**Hba-x Globin e1 in Mus musculus [Q78PA4]**

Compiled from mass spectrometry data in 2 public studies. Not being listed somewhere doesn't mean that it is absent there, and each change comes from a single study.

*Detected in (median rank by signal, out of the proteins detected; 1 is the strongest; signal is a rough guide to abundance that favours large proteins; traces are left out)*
posterior presomitic mesoderm; no. 12 of 7400 (1 study)
anterior presomitic mesoderm; no. 13 of 7500 (1 study)
somites; no. 13 of 7500 (1 study)

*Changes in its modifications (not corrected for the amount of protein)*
S13 phosphorylation (Q78PA4): Dp1Tyb (three Dyrk1a copies) vs Dp1Tyb with Dyrk1a reduced to two copies, in embryonic hearts of E13.5 mice: 1.5× lower (n=5)
S2 phosphorylation (Q78PA4): Dp1Tyb (three Dyrk1a copies) vs Dp1Tyb with Dyrk1a reduced to two copies, in embryonic hearts of E13.5 mice: 1.7× lower (n=5)